**Ralgps2 Ral GEF with PH domain and SH3 binding motif 2, Rattus norvegicus**

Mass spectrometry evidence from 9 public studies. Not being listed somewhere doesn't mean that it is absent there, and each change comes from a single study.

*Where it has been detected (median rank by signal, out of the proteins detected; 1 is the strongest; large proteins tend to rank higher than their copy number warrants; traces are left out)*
  spermatocytes  no. 1800 of 4300 (1 study)
  spermatids  no. 1900 of 4200 (1 study)
  thymus  no. 2200 of 3800 (1 study)
  testis  no. 3300 of 5600 (1 study)
  heart primordium  no. 4300 of 7200 (1 study)
  neurointermediate lobe of pituitary  no. 4200 of 6800 (1 study)
  hippocampus  no. 5500 of 8900 (2 studies, 4900 to 6200)
  INS-1E cells  no. 6500 of 10000 (1 study)

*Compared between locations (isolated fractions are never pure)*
  cytoplasm vs total lysate — Rattus norvegicus INS-1E cells — 2.3-fold higher (n=3)

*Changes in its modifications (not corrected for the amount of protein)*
  S344 phosphorylation (A0A0G2JTI5): DNP vs untreated — differentiated rat L6 myotubes — 4.2-fold higher (n=4)
  S357 phosphorylation (A0A0G2JTI5): hyperosmotic stress vs untreated — differentiated rat L6 myotubes — 3.3-fold lower (n=3)
  T354 phosphorylation (A0A0G2JTI5): hyperosmotic stress vs untreated — differentiated rat L6 myotubes — 3.6-fold lower (n=3)